CAR 4:0 (entries 1 to 173 of 347)

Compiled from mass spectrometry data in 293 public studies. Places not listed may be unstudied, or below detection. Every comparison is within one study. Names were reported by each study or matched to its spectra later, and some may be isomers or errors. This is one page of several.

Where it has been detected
- blood plasma (Homo sapiens): 40 studies
- liver (Mus musculus): 22 studies
- blood serum (Mus musculus): 18 studies
- blood serum (Homo sapiens): 17 studies
- blood plasma (Mus musculus): 14 studies
- kidney (Mus musculus): 8 studies
- heart (Mus musculus): 8 studies
- feces (Homo sapiens): 6 studies
- K562 cells (Homo sapiens): 6 studies
- lung (Mus musculus): 6 studies
- cecal contents (Mus musculus): 6 studies
- urine (Homo sapiens): 5 studies
- cerebrospinal fluid (Homo sapiens): 5 studies
- brain (Mus musculus): 5 studies
- liver (Rattus norvegicus): 5 studies
- blood plasma (Rattus norvegicus): 5 studies
- blood (Homo sapiens): 4 studies
- cerebrospinal fluid (Mus musculus): 4 studies
- left ventricle (Homo sapiens): 3 studies
- bone marrow (Mus musculus): 3 studies
- soleus muscle (Mus musculus): 3 studies
- skeletal muscle (Mus musculus): 3 studies
- gastrocnemius muscle (Mus musculus): 3 studies
- spleen (Mus musculus): 3 studies
- bone marrow-derived macrophages (Mus musculus): 3 studies
- blood serum (Rattus norvegicus): 3 studies
- feces (microbial community with Homo sapiens): 3 studies
- skeletal muscle (Bos taurus): 2 studies
- larva (Danio rerio): 2 studies
- skeletal muscle (Homo sapiens): 2 studies
- MCF7 cells (Homo sapiens): 2 studies
- U2OS cells (Homo sapiens): 2 studies
- A375 cells (Homo sapiens): 2 studies
- A549 cells (Homo sapiens): 2 studies
- HEK293 cells (Homo sapiens): 2 studies
- red blood cells (Homo sapiens): 2 studies
- CD8 T cells (Mus musculus): 2 studies
- CD4+ T cells (Mus musculus): 2 studies
- feces (Mus musculus): 2 studies
- retina (Mus musculus): 2 studies
- colon contents (Mus musculus): 2 studies
- frontal cortex (Mus musculus): 2 studies
- hippocampus (Rattus norvegicus): 2 studies
- right ventricle (Rattus norvegicus): 2 studies
- whole animal (Aphaenogaster picea): 1 study
- uterine fluid (Bos taurus): 1 study
- blood serum (Bos taurus): 1 study
- whole animal (Caenorhabditis elegans): 1 study
- duodenum (Canis lupus familiaris): 1 study
- ileum (Canis lupus familiaris): 1 study
- colon (Canis lupus familiaris): 1 study
- MDCK cells (Canis lupus familiaris): 1 study
- head (Drosophila melanogaster): 1 study
- cultured cells (Fusobacterium nucleatum): 1 study
- scalp (Homo sapiens): 1 study
- glioma neurospheres (Homo sapiens): 1 study
- GSC 8-11 cells (Homo sapiens): 1 study
- prostate (Homo sapiens): 1 study
- muscle (Homo sapiens): 1 study
- HT-29 cells (Homo sapiens): 1 study
- skin fibroblasts (Homo sapiens): 1 study
- blood serum (Homo sapiens with Plasmodium falciparum): 1 study
- liver (Homo sapiens): 1 study
- fibroblasts (Homo sapiens): 1 study
- platelets (Homo sapiens): 1 study
- breast milk (Homo sapiens): 1 study
- OVCAR-8 cells (Homo sapiens): 1 study
- NCI/ADR-RES cells (Homo sapiens): 1 study
- subcutaneous adipose tissue (Homo sapiens): 1 study
- visceral adipose tissue (Homo sapiens): 1 study
- jejunum lumen (Homo sapiens): 1 study
- 8988T cells (Homo sapiens): 1 study
- melanoma xenograft tumor (Homo sapiens with Mus musculus): 1 study
- induced pluripotent stem cells (Homo sapiens): 1 study
- pluripotent stem cells (Homo sapiens): 1 study
- definitive endoderm (Homo sapiens): 1 study
- anterior foregut endoderm (Homo sapiens): 1 study
- lung progenitor cells (Homo sapiens): 1 study
- HK-2 cells (Homo sapiens): 1 study
- 786-O cells (Homo sapiens): 1 study
- 786-M1A cells (Homo sapiens): 1 study
- 786-M2A cells (Homo sapiens): 1 study
- brain organoids (Homo sapiens): 1 study
- midbrain organoids (Homo sapiens): 1 study
- saliva (Homo sapiens): 1 study
- neutrophils (Homo sapiens): 1 study
- thyroid (Homo sapiens): 1 study
- fallopian tube epithelial cells (Homo sapiens): 1 study
- ovarian cancer cells (Homo sapiens): 1 study
- right ventricle (Homo sapiens): 1 study
- A549 cells (Homo sapiens with Rickettsia parkeri): 1 study
- amniotic fluid (Homo sapiens): 1 study
- KURAMOCHI cells (Homo sapiens): 1 study
- CD8 CAR-T cells (Homo sapiens): 1 study
- metastatic tumor (Homo sapiens): 1 study
- glioblastoma cells (Homo sapiens): 1 study
- skin-derived cells (Homo sapiens): 1 study
- BT-474 cells (Homo sapiens): 1 study
- pulmonary artery smooth muscle cells (Homo sapiens): 1 study
- MDA-MB-453 cells (Homo sapiens): 1 study
- lymphoblastoid cells (Homo sapiens): 1 study
- HT-1080 cells (Homo sapiens): 1 study
- lung tumor (Homo sapiens): 1 study
- T cells (Homo sapiens): 1 study
- iPSC-derived microglia (Homo sapiens): 1 study
- CAR-T cells (Homo sapiens): 1 study
- SEM cells (Homo sapiens): 1 study
- vitreous humor (Homo sapiens): 1 study
- A375-VR cells (Homo sapiens): 1 study
- red blood cells (Homo sapiens with Babesia divergens): 1 study
- IMR-90 cells (Homo sapiens): 1 study
- clear cell renal cell carcinoma (Homo sapiens): 1 study
- kidney (Homo sapiens): 1 study
- NALM-6 cells (Homo sapiens): 1 study
- REH cells (Homo sapiens): 1 study
- MDS-L cells (Homo sapiens): 1 study
- liver (Macaca fascicularis): 1 study
- hepatic portal vein serum (Macaca fascicularis): 1 study
- embryonic fibroblasts (Mus musculus): 1 study
- embryonic stem cells (Mus musculus): 1 study
- induced pluripotent stem cells (Mus musculus): 1 study
- intestine (Mus musculus): 1 study
- hindbrain (Mus musculus): 1 study
- quadriceps muscle (Mus musculus): 1 study
- hypothalamus (Mus musculus): 1 study
- nucleus accumbens (Mus musculus): 1 study
- blood (Mus musculus): 1 study
- C2C12 myoblasts (Mus musculus): 1 study
- anterior cortex (Mus musculus): 1 study
- soft tissue sarcoma (Mus musculus): 1 study
- blood plasma (Mus musculus with Plasmodium chabaudi): 1 study
- heart ventricle (Mus musculus): 1 study
- peritoneal macrophages (Mus musculus): 1 study
- red blood cells (Mus musculus): 1 study
- duodenum (Mus musculus): 1 study
- colon (Mus musculus): 1 study
- skeletal muscle (tibialis anterior) (Mus musculus): 1 study
- skeletal muscle (upper arm) (Mus musculus): 1 study
- 4T1 cells (Mus musculus): 1 study
- cecum (Mus musculus): 1 study
- intestinal epithelial cells (Mus musculus): 1 study
- Fh1fl/fl cells (Mus musculus): 1 study
- Fh1-/- cells (Mus musculus): 1 study
- kidney epithelial cells (Mus musculus): 1 study
- mesenchymal stem cells (Mus musculus): 1 study
- spleen B cells (Mus musculus): 1 study
- macrophages (Mus musculus): 1 study
- blood CD8+ T cells (Mus musculus): 1 study
- spleen and lymph node CD8+ T cells (Mus musculus): 1 study
- large intestine contents (Mus musculus): 1 study
- large intestine contents (Mus musculus with Eggerthella lenta): 1 study
- small intestine contents (Mus musculus): 1 study
- small intestine contents (Mus musculus with Eggerthella lenta): 1 study
- choroid plexus (Mus musculus): 1 study
- peripheral blood mononuclear cells (Mus musculus): 1 study
- spleen macrophages (Mus musculus): 1 study
- liver macrophages (Mus musculus): 1 study
- cultured kidney cells (Mus musculus): 1 study
- HY19636 cells (Mus musculus): 1 study
- MEL cells (Mus musculus): 1 study
- lung (Mus musculus with Mycobacterium tuberculosis): 1 study
- small intestine (Mus musculus): 1 study
- embryonic liver (Mus musculus): 1 study
- embryonic cerebrospinal fluid (Mus musculus): 1 study
- colon mucosa (Mus musculus): 1 study
- CAR-T cells (Mus musculus): 1 study
- CD8 CAR-T cells (Mus musculus): 1 study
- stomach contents (Mus musculus): 1 study
- proximal small intestine contents (Mus musculus): 1 study
- mid small intestine contents (Mus musculus): 1 study
- distal small intestine contents (Mus musculus): 1 study
- white adipose tissue (Mus musculus): 1 study
- amygdala (Mus musculus): 1 study